Proteome of Pseudomonas putida KT2440 with CRISPRi knockdown of PP_0368 and the cyo oxidase genes PP_0812, PP_0813 and PP_0815, versus a control strain

Pseudomonas putida KT2440 engineered to make isoprenol, a precursor of a sustainable aviation fuel, carried a CRISPR interference guide array that represses transcription of several chosen genes at once. This strain targets PP_0368, an acyl-CoA dehydrogenase, and PP_0812, PP_0813 and PP_0815, which encode subunits A, B and D of the cytochrome bo3 ubiquinol oxidase (cyoABCD). It is compared with a control strain from the same automated strain-building workflow. Because CRISPRi acts on transcription, genes lying downstream of a target in the same operon can also be repressed.

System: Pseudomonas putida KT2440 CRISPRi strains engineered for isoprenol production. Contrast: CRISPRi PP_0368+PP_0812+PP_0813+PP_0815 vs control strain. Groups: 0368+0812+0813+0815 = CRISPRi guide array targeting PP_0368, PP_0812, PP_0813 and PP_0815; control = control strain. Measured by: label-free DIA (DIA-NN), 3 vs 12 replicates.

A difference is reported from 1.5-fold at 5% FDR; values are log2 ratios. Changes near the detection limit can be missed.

Of 1884 proteins compared, 120 were higher and 166 lower in “0368+0812+0813+0815” than in “control”.

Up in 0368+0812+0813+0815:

| Symbol | Protein name | Log2 fold change |
| --- | --- | --- |
| PP_2006 | TULIP family P47-like protein | +4.3 |
| pntAA | proton-translocating NAD(P)(+) transhydrogenase | +4.0 |
| yfcH | Conserved protein with NAD(P)-binding Rossmann-fold domain | +3.3 |
| PP_2007 | p-47-related protein | +2.8 |
| PP_3775 | Sarcosine oxidase | +2.6 |
| phnW | 2-aminoethylphosphonate--pyruvate transaminase | +2.6 |
| PP_1661 | Dehydrogenase subunit | +2.5 |
| pntB | NAD(P) transhydrogenase subunit beta | +2.4 |
| PP_2794 | Oxidoreductase, short chain dehydrogenase/reductase family | +2.4 |
| PP_2792 | DUF6285 domain-containing protein | +2.3 |
| PP_2793 | Acyl-CoA dehydrogenase family protein | +2.2 |
| fpvA | Outer membrane ferripyoverdine receptor FpvA, TonB-dependent | +2.2 |
| proC | Pyrroline-5-carboxylate reductase | +2.2 |
| ruvA | Holliday junction branch migration complex subunit RuvA | +2.1 |
| PP_3924 | SCP2 domain-containing protein | +2.1 |
| cioA | Ubiquinol oxidase subunit I, cyanide insensitive | +2.0 |
| PP_3923 | Phosphoglycerate mutase | +2.0 |
| PP_2380 | Transporter | +2.0 |
| PP_2345 | PepSY domain-containing protein | +1.8 |
| ydcS | Polyamine ABC transporter, periplasmic polyamine-binding protein | +1.8 |
| PP_0544 | Arginine/agmatine antiporter | +1.8 |
| PP_2791 | Aminoglycoside phosphotransferase | +1.8 |
| PP_3126 | Polysaccharide exported protein | +1.7 |
| PP_5651 | Uncharacterized protein | +1.7 |
| PP_2144 | Transcriptional regulator, TetR family | +1.7 |
| fusB | Elongation factor G 2 | +1.7 |
| phnX | Phosphonoacetaldehyde hydrolase | +1.7 |
| PP_3704 | Uncharacterized protein | +1.7 |
| PP_4363 | Sensor histidine kinase/response regulator | +1.6 |
| PP_3106 | Gp5/Type VI secretion system Vgr protein OB-fold domain-containing protein | +1.6 |
| PP_5392 | Beta-propeller fold lactonase family protein | +1.5 |
| PP_4652 | Membrane protein | +1.5 |
| PP_1510 | Carboxyvinyl-carboxyphosphonate phosphorylmutase | +1.5 |
| PP_1983 | PAS/PAC/GAF sensor-containing diguanylate cyclase/phosphodiesterase | +1.5 |
| PP_3629 | PhnB-like domain-containing protein | +1.5 |
| PP_1686 | Glutathione peroxidase | +1.5 |
| ccoO-I | Cytochrome c oxidase subunit, cbb3-type | +1.4 |
| PP_4785 | Sel1 repeat family protein | +1.4 |
| PP_4554 | Activator of Hsp90 ATPase homologue 1-like C-terminal domain-containing protein | +1.4 |
| yejF | Microcin C transporter-ATP binding subunit | +1.4 |
| PP_3108 | Rhs-related protein | +1.4 |
| rmlC | dTDP-4-dehydrorhamnose 3,5-epimerase | +1.4 |
| PP_3705 | GAF domain-containing protein | +1.4 |
| ansB | Glutaminase-asparaginase | +1.3 |
| PP_4817 | MaoC domain protein | +1.2 |
| PP_1816 | Alcohol dehydrogenase, zinc-containing | +1.2 |
| PP_3950 | Methyl-accepting chemotaxis transducer | +1.2 |
| PP_4521 | Aerotaxis receptor | +1.2 |
| pstS | Phosphate-binding protein PstS | +1.2 |
| patD | Medium chain aldehyde dehydrogenase | +1.2 |
| PP_1348 | 8-oxo-dGTP diphosphatase | +1.2 |
| PP_1235 | thioredoxin-dependent peroxiredoxin | +1.2 |
| PP_4669 | OmpA family protein | +1.2 |
| PP_4959 | Diguanylate cyclase | +1.2 |
| PP_0765 | Adhesin | +1.2 |
| PP_3699 | Uncharacterized protein | +1.2 |
| PP_4260 | FixH family protein | +1.1 |
| PP_1721 | Phosphoserine phosphatase | +1.1 |
| PP_1959 | Uncharacterized protein | +1.1 |
| mqo2 | Probable malate:quinone oxidoreductase 2 | +1.1 |
| PP_4555 | YCII-related domain-containing protein | +1.1 |
| ypfJ | Zinc metalloprotease | +1.1 |
| PP_4470 | Transcriptional regulator (Arc domain-containing) | +1.1 |
| aspA | Aspartate ammonia-lyase | +1.1 |
| PP_2528 | O-acetylhomoserine (Thiol)-lyase | +1.0 |
| fadA | 3-ketoacyl-CoA thiolase | +1.0 |
| eutB | Ethanolamine ammonia-lyase large subunit | +1.0 |
| yhdX | Amino acid ABC transporter-permease subunit | +1.0 |
| ppc | Phosphoenolpyruvate carboxylase | +1.0 |
| PP_3134 | Transferase | +1.0 |
| fadB | Fatty acid oxidation complex subunit alpha | +1.0 |
| PP_0766 | DUF1329 domain-containing protein | +0.9 |
| PP_0203 | Dipeptidase | +0.9 |
| PP_3382 | Gluconate 2-dehydrogenase cytochrome c subunit | +0.9 |
| cspD | Cold shock-like protein CspD | +0.9 |
| PP_1246 | Uncharacterized protein | +0.9 |
| PP_4867 | Branched-chain amino acid ABC transporter, periplasmic amino acid-binding protein (BraC-like) | +0.9 |
| PP_2396 | DUF4174 domain-containing protein | +0.9 |
| PP_1722 | ABC transporter, ATP-binding protein | +0.9 |
| PP_1230 | DUF945 domain-containing protein | +0.9 |
| PP_1475 | CAIB/BAIF family protein | +0.9 |
| PP_0913 | Imelysin-like domain-containing protein | +0.9 |
| PP_4310 | Hydantoin racemase | +0.9 |
| betT-III | Choline/carnitine/betaine transporter BetTC | +0.9 |
| fliL | Flagellar protein FliL | +0.9 |
| PP_4448 | Helicase HerA central domain-containing protein | +0.8 |
| regA | Photosynthetic apparatus regulatory protein RegA | +0.8 |
| csrA | Translational regulator CsrA | +0.8 |
| PP_0202 | CBS domain-containing protein | +0.8 |
| sbcC | Exonuclease SbcC | +0.8 |
| ampC | Beta-lactamase | +0.8 |
| PP_3431 | D-lactate dehydratase | +0.8 |
| PP_5737 | Uncharacterized protein | +0.8 |
| mcpQ | Methyl-accepting chemotaxis protein McpQ | +0.8 |
| frmA | alcohol dehydrogenase | +0.7 |
| PP_3904 | Transcriptional regulator | +0.7 |
| PP_3761 | histidine kinase | +0.7 |
| PP_4203 | Electron transfer flavoprotein-ubiquinone oxidoreductase | +0.7 |
| urtA | Urea ABC transporter, periplasmic protein | +0.7 |
| PP_1389 | Oxaloacetate decarboxylase | +0.7 |
| spuD | Spermidine/putrescine ABC transporter-periplasmic subunit | +0.7 |
| tolC | Agglutination protein | +0.7 |
| PP_1633 | Quorum-sensing-regulated virulence factor | +0.7 |
| sbp-I | Sulfate ABC transporter | +0.7 |
| yhdW | Amino-acid ABC transporter-binding protein YhdW | +0.7 |
| pdxJ | Pyridoxine 5'-phosphate synthase | +0.6 |
| pucM | 5-hydroxyisourate hydrolase | +0.6 |
| PP_1392 | NAD-binding protein | +0.6 |
| artJ | L-arginine ABC transporter-periplasmic binding subunit | +0.6 |
| PP_4315 | Enzyme | +0.6 |
| ridA | Aminoacrylate/iminopropionate hydrolase/deaminase | +0.6 |
| fdoG | Formate dehydrogenase-O major subunit | +0.6 |
| PP_2105 | DUF883 domain-containing protein | +0.6 |
| arcA | Arginine deiminase | +0.6 |
| ppnP | Pyrimidine/purine nucleoside phosphorylase | +0.6 |
| PP_1498 | Lipoprotein | +0.6 |
| paxB | Toxin secretion ATP-binding protein | +0.6 |

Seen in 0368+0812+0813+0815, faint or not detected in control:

| Symbol | Protein | Replicates detected |
| --- | --- | --- |
| PP_2379 | Cytochrome oxidase biogenesis protein | 3/3 |
| PP_3802 | Cation ABC transporter, ATP-binding protein | 3/3 |
| syrB | Syringomycin biosynthesis enzyme 2 | 3/3 |

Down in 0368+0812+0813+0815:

| Gene | Description | Log2 fold change |
| --- | --- | --- |
| aldB-II | Aldehyde dehydrogenase | -7.7 |
| emrA | Multidrug efflux transport system-membrane fusion protein | -5.5 |
| gcvP1 | Glycine dehydrogenase (decarboxylating) 1 | -5.1 |
| PP_0368 | Acyl-CoA dehydrogenase | -5.0 |
| PP_4911 | ABC-type transport auxiliary lipoprotein component domain-containing protein | -3.5 |
| aceA | Isocitrate lyase | -3.4 |
| PP_1832 | Oxidase | -3.2 |
| PP_5700 | Ribosomal subunit interface protein | -2.9 |
| pqqC | Pyrroloquinoline-quinone synthase | -2.8 |
| PP_5458 | Secreted protein | -2.8 |
| PP_4856 | Bacterioferritin | -2.7 |
| nicB | Nicotinate dehydrogenase subunit B | -2.7 |
| lipA | Lipoyl synthase | -2.5 |
| PP_2052 | Bifunctional enzyme: sugar-phosphatase/mannitol-1-phosphate 5-dehydrogenase | -2.4 |
| capB | Cold shock protein CapB | -2.3 |
| dadA2 | D-amino acid dehydrogenase 2 | -2.3 |
| PP_1272 | Multidrug efflux MFS membrane fusion protein | -2.1 |
| pqqB | Coenzyme PQQ synthesis protein B | -2.1 |
| sucC | Succinate--CoA ligase [ADP-forming] subunit beta | -2.1 |
| katA | Catalase | -2.1 |
| valS | Valine--tRNA ligase | -2.0 |
| deaD | ATP-dependent RNA helicase DeaD | -1.9 |
| sucD | Succinate--CoA ligase | -1.9 |
| recN | DNA repair protein RecN | -1.7 |
| erpA | Iron-sulfur cluster insertion protein ErpA | -1.7 |
| kguE | Epimerase | -1.7 |
| mmsA-I | methylmalonate-semialdehyde dehydrogenase (CoA acylating) | -1.6 |
| lpdV | Dihydrolipoyl dehydrogenase | -1.6 |
| prpC | Citrate synthase | -1.5 |
| dadX | Alanine racemase, catabolic | -1.5 |
| PP_2059 | UPF0337 protein PP_2059 | -1.5 |
| iscU | Iron-sulfur cluster assembly scaffold protein IscU | -1.5 |
| PP_0596 | Omega-amino acid--pyruvate aminotransferase | -1.5 |
| nrdB | Ribonucleoside-diphosphate reductase subunit beta | -1.5 |
| gcvH1 | Glycine cleavage system H protein 1 | -1.5 |
| phoQ | histidine kinase | -1.4 |
| yhgF | Transcriptional accessory protein | -1.4 |
| gtsC | Mannose/glucose ABC transporter, permease protein | -1.4 |
| phoP | Two component system DNA-binding transcriptional dual regulator | -1.4 |
| PP_0168 | Surface adhesion protein | -1.4 |
| PP_0693 | Chromosome partitioning protein ParA | -1.4 |
| PP_0019 | Transcriptional regulator | -1.3 |
| xenB | Xenobiotic reductase B | -1.3 |
| ibpA | Small heat shock protein IbpA | -1.2 |
| oprB-I | Carbohydrate-selective porin | -1.2 |
| PP_5658 | Uncharacterized protein | -1.2 |
| ydiJ | D-2-hydroxyglutarate dehydrogenase | -1.2 |
| PP_0333 | Putative ATP-dependent zinc protease domain-containing protein | -1.2 |
| kguK | 2-ketogluconokinase | -1.1 |
| rluB | Pseudouridine synthase | -1.1 |
| ycfJ | Regulator of flagellation | -1.1 |
| pyrF | Orotidine 5'-phosphate decarboxylase | -1.1 |
| ybiT | ATP-binding component of a transport system | -1.1 |
| prpF | Aconitate isomerase | -1.1 |
| gtsB | Mannose/glucose ABC transporter, permease protein | -1.1 |
| gnuK | Gluconokinase | -1.1 |
| PP_1503 | DUF4398 domain-containing protein | -1.0 |
| PP_4562 | Uncharacterized protein | -1.0 |
| yqeF | Acetyl-CoA acetyltransferase | -1.0 |
| PP_0615 | Branched-chain amino acid ABC transporter, ATP-binding protein | -1.0 |
| PP_1142 | DUF2288 domain-containing protein | -1.0 |
| PP_4682 | Uncharacterized protein | -1.0 |
| dut | Deoxyuridine 5'-triphosphate nucleotidohydrolase | -1.0 |
| PP_2182 | ProQ/FinO domain-containing protein | -1.0 |
| ptxS | HTH-type transcriptional regulator PtxS | -1.0 |
| spuB | Glutamylpolyamine synthetase | -1.0 |
| fruK | Phosphofructokinase | -1.0 |
| PP_2257 | Aerotaxis receptor | -1.0 |
| nadA | Quinolinate synthase | -0.9 |
| acnA-II | aconitate hydratase | -0.9 |
| PP_2907 | DNA-binding response regulator | -0.9 |
| PP_4770 | DUF2076 domain-containing protein | -0.9 |
| PP_4707 | OsmY-related protein | -0.9 |
| sucA | oxoglutarate dehydrogenase (succinyl-transferring) | -0.9 |
| clpA | ATP-dependent serine protease | -0.9 |
| algB | Alginate biosynthesis transcriptional regulatory protein AlgB | -0.9 |
| rplL | Large ribosomal subunit protein bL12 | -0.9 |
| oprH | Outer membrane protein H1 | -0.8 |
| czcR-I | Two component heavy metal response regulator | -0.8 |
| rpsH | Small ribosomal subunit protein uS8 | -0.8 |
| PP_1352 | Nucleotide-binding protein PP_1352 | -0.8 |
| rpsD | Small ribosomal subunit protein uS4 | -0.8 |
| PP_4293 | Nucleoside-specific outer membrane channel protein Tsx | -0.8 |
| acsA1 | Acetyl-coenzyme A synthetase 1 | -0.8 |
| rhlE | ATP-dependent RNA helicase RhlE | -0.8 |
| iscS | Cysteine desulfurase IscS | -0.8 |
| nuoA | NADH-quinone oxidoreductase subunit A | -0.8 |
| rpsQ | Small ribosomal subunit protein uS17 | -0.8 |
| rluD | Pseudouridine synthase | -0.8 |
| nuoH | NADH-quinone oxidoreductase subunit H | -0.8 |
| prpB | 2-methylisocitrate lyase | -0.8 |
| nrdA | Ribonucleoside-diphosphate reductase | -0.8 |
| PP_2233 | Hydrolase, isochorismatase family | -0.8 |
| iscA | Iron-binding protein IscA | -0.8 |
| rlmG | Ribosomal RNA large subunit methyltransferase G | -0.7 |
| PP_0017 | Transcriptional regulator | -0.7 |
| gltR-II | DNA-binding response regulator | -0.7 |
| rpsM | Small ribosomal subunit protein uS13 | -0.7 |
| rplS | Large ribosomal subunit protein bL19 | -0.7 |
| lon-II | Lon protease | -0.7 |
| rpsJ | Small ribosomal subunit protein uS10 | -0.7 |
| rpsT | Small ribosomal subunit protein bS20 | -0.7 |
| flhF | Flagellar biosynthesis protein FlhF | -0.7 |
| thiI | tRNA sulfurtransferase | -0.7 |
| rpmD | Large ribosomal subunit protein uL30 | -0.7 |
| rpsN | Small ribosomal subunit protein uS14 | -0.7 |
| ppa | Inorganic pyrophosphatase | -0.7 |
| rpmH | Large ribosomal subunit protein bL34 | -0.7 |
| PP_0129 | diguanylate cyclase | -0.7 |
| rplK | Large ribosomal subunit protein uL11 | -0.7 |
| rpsL | Small ribosomal subunit protein uS12 | -0.7 |
| gtsD | Mannose/glucose ABC transporter-ATP binding subunit | -0.7 |
| rpsE | Small ribosomal subunit protein uS5 | -0.7 |
| rpmF | Large ribosomal subunit protein bL32 | -0.7 |
| PP_4776 | AsnC family transcriptional regulator | -0.7 |
| rplC | Large ribosomal subunit protein uL3 | -0.7 |
| rplU | Large ribosomal subunit protein bL21 | -0.7 |
| ptxD | Phosphonate dehydrogenase | -0.7 |
| sucB | Dihydrolipoyllysine-residue succinyltransferase component of 2-oxoglutarate dehydrogenase complex | -0.7 |
| PP_3492 | Short-chain acyl-CoA dehydrogenase | -0.7 |
| rplV | Large ribosomal subunit protein uL22 | -0.7 |
| rpsG | Small ribosomal subunit protein uS7 | -0.7 |
| PP_1502 | OmpA family protein | -0.7 |
| rpsO | Small ribosomal subunit protein uS15 | -0.7 |
| nuoE | NADH-quinone oxidoreductase subunit E | -0.7 |
| rbfA | Ribosome-binding factor A | -0.7 |
| rplT | Large ribosomal subunit protein bL20 | -0.7 |
| glpK | Glycerol kinase | -0.7 |
| gltB | L-glutamate synthase(NADPH) alpha subunit | -0.7 |
| rpsK | Small ribosomal subunit protein uS11 | -0.6 |
| rpsI | Small ribosomal subunit protein uS9 | -0.6 |
| ilvC | Ketol-acid reductoisomerase (NADP(+)) | -0.6 |
| rplP | Large ribosomal subunit protein uL16 | -0.6 |
| rpsP | Small ribosomal subunit protein bS16 | -0.6 |
| rplO | Large ribosomal subunit protein uL15 | -0.6 |
| rplX | Large ribosomal subunit protein uL24 | -0.6 |
| rpsA | 30S ribosomal protein S1 | -0.6 |
| rplF | Large ribosomal subunit protein uL6 | -0.6 |
| typA | Large ribosomal subunit assembly factor BipA | -0.6 |
| algC | Phosphomannomutase/phosphoglucomutase | -0.6 |
| rpsC | Small ribosomal subunit protein uS3 | -0.6 |
| rplA | Large ribosomal subunit protein uL1 | -0.6 |
| parC | DNA topoisomerase 4 subunit A | -0.6 |
| rplE | Large ribosomal subunit protein uL5 | -0.6 |
| rpoZ | DNA-directed RNA polymerase subunit omega | -0.6 |
| ilvI | Acetolactate synthase | -0.6 |
| rimM | Ribosome maturation factor RimM | -0.6 |
| rpsB | Small ribosomal subunit protein uS2 | -0.6 |
| rpsF | Small ribosomal subunit protein bS6 | -0.6 |
| uup | ATP-binding protein Uup | -0.6 |

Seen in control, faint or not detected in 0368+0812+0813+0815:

| Gene name | Protein | Replicates detected |
| --- | --- | --- |
| cyoA | Ubiquinol oxidase subunit 2 | 12/12 |
| cyoB | Cytochrome bo(3) ubiquinol oxidase subunit 1 | 12/12 |
| PP_1399 | Heme utilization protein | 12/12 |
| PP_3155 | Outer membrane ferric siderophore receptor | 10/12 |
| PP_2662 | Porin domain-containing protein | 11/12 |
| PP_2668 | ABC efflux transporter, ATP-binding protein | 12/12 |
| agmR | Glycerol metabolism activator | 11/12 |
| PP_2666 | Rhodanese domain-containing protein | 12/12 |
| PP_2678 | Hydrolase | 10/12 |
| PP_0085 | DUF883 domain-containing protein | 12/12 |
| PP_0651 | Acetyltransferase, GNAT family | 10/12 |
| PP_2664 | histidine kinase | 10/12 |
| PP_2950 | Nuclear transport factor 2 family protein | 11/12 |
| PP_2677 | Quinoprotein dehydrogenase-associated SoxYZ-like carrier | 11/12 |
| trhO | tRNA uridine(34) hydroxylase | 12/12 |
| PP_1273 | Multidrug efflux MFS outer membrane protein | 11/12 |

The cyoA and cyoB oxidase subunits were detected only in the control strain, and PP_0368 fell about 31-fold, so the intended knockdowns took hold. Alternative respiratory components rose, including the cyanide-insensitive oxidase subunit cioA, as did both subunits of the membrane NAD(P) transhydrogenase (pntAA, pntB). The glyoxylate-shunt enzyme isocitrate lyase, succinyl-CoA ligase and PQQ biosynthesis proteins fell.